Title: Hdac6 Protein deacetylase HDAC6 in Rattus norvegicus

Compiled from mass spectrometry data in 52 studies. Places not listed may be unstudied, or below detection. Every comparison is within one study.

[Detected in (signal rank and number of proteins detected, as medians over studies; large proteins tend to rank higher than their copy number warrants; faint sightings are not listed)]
• INS-1E cells — rank 730 of 6300 (2 studies, 610 to 840)
• INS-1 cells — rank 810 of 5000 (1 study)
• submandibular gland — rank 980 of 4700 (1 study)
• neurointermediate lobe of pituitary — rank 1300 of 7400 (2 studies, 750 to 1900)
• cortical neurons — rank 1200 of 3300 (2 studies, 700 to 1600)
• spinal cord — rank 1600 of 6200 (3 studies, 970 to 2500)
• kidney — rank 1700 of 6200 (4 studies, 1000 to 2200)
• medial amygdala — rank 1500 of 4500 (1 study)
• cardiomyocytes — rank 1500 of 4000 (3 studies, 820 to 2300)
• cerebellum molecular layer — rank 1700 of 5100 (1 study)
• ovary — rank 1200 of 2400 (1 study)
• medial prefrontal cortex — rank 1700 of 4500 (1 study)
• nucleus accumbens — rank 2000 of 5900 (2 studies, 1500 to 2500)
• astrocytes — rank 1600 of 3700 (1 study)
• hippocampus — rank 1800 of 4800 (7 studies, 1300 to 2500)
• cerebellar white matter — rank 1900 of 4900 (1 study)
• Sertoli cells — rank 1800 of 4400 (1 study)
• kidney tubules — rank 2200 of 5900 (1 study)
• cardiac fibroblasts — rank 1500 of 2800 (1 study)
• testis — rank 1900 of 4400 (2 studies, 1700 to 2100)
• cultured neuronal cells — rank 2400 of 6300 (1 study)
• spermatids — rank 2100 of 4200 (1 study)
• NR8383 cells — rank 2600 of 6000 (1 study)
• PC12 cells — rank 2000 of 3700 (2 studies)
• thymus — rank 2300 of 3800 (1 study)
• frontal cortex — rank 2900 of 5800 (2 studies, 2300 to 3500)
• spermatocytes — rank 2600 of 4300 (1 study)
• heart — rank 3100 of 6400 (3 studies, 2100 to 3400)
• oligodendrocyte precursor cells — rank 2400 of 3400 (1 study)
• glomerulus — rank 3200 of 6200 (1 study)
• liver — rank 2500 of 3700 (3 studies, 1500 to 2700)
• lung — rank 3600 of 7600 (2 studies, 3100 to 4200)
• R28 cells — rank 2700 of 4200 (1 study)
• cerebral cortex — rank 2600 of 3900 (1 study)
• brain — rank 2700 of 3900 (3 studies, 1900 to 2800)
• left ventricle — rank 3600 of 5400 (1 study)
• left atrium — rank 3700 of 5600 (1 study)
• right atrium — rank 3800 of 5700 (1 study)

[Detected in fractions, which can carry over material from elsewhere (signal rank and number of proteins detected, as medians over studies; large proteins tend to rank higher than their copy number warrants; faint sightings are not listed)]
• INS-1E cells, cytoplasm — rank 310 of 6800 (1 study)

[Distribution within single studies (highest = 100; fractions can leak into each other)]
• kidney 100, testis 41, lung 16, skeletal muscle 5
• tumor cell spheroids 100, angiotumoroids 60, microvascular fragment spheroids 30
• fractions of INS-1E cells: cytoplasm 100, whole 25, nucleus 5, membranes 4

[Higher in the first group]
• angiotumoroids of primary rat breast tumor cells co-cultured with adipose-derived microvascular fragments in low-attachment culture vs spheroids of rat adipose-derived microvascular fragments grown in low-attachment culture; angiotumoroid (tumor cells plus microvascular fragments) vs microvascular fragment spheroid: 2× (n=4)

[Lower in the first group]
• angiotumoroids of primary rat breast tumor cells co-cultured with adipose-derived microvascular fragments in low-attachment culture vs spheroids of primary rat breast tumor cells grown in low-attachment culture; angiotumoroid (tumor cells plus microvascular fragments) vs tumor cell spheroid: 1.5× (n=4)

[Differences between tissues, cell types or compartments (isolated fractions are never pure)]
• Rattus norvegicus INS-1E cells; cytoplasm vs total lysate: 3× higher (n=3)
• Rattus norvegicus INS-1E cells; membrane fraction vs total lysate: 7.9× lower (n=3)
• Rattus norvegicus INS-1E cells; nucleus vs total lysate: 5.5× lower (n=3)
• Rattus norvegicus; lung vs kidney: 6.5× lower (n=4)
• Rattus norvegicus; leg muscle vs kidney: 18× lower (n=4)
• Rattus norvegicus; testis vs kidney: 2.3× lower (n=4)

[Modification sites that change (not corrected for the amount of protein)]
• S21 phosphorylation (A0A8I6GM68): differentiated rat L6 myotubes; hyperosmotic stress vs untreated: 2.2× higher (n=3)
• S940 phosphorylation (A0A8I6GM68): differentiated rat L6 myotubes; DNP vs untreated: 4.2× lower (n=4)
• S940 phosphorylation (A0A8I6GM68): differentiated rat L6 myotubes; aripiprazole vs untreated: 3× lower (n=4)
• S940 phosphorylation (A0A8I6GM68): differentiated rat L6 myotubes; thapsigargin vs untreated: 3.8× higher (n=4)
• S940 phosphorylation (A0A8I6GM68): differentiated rat L6 myotubes; hyperosmotic stress vs untreated: 1.7× higher (n=3)